# Kryptolebias marmoratus XP_017289470.1, tubulin beta-4B chain

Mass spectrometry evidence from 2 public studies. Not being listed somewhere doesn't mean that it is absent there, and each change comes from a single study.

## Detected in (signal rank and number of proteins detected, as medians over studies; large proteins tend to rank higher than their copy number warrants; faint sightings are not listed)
* forebrain | #2 of 1200 (1 study)
* gonad | #18 of 370 (1 study)
* liver | #48 of 800 (1 study)
* brain | #220 of 810 (1 study)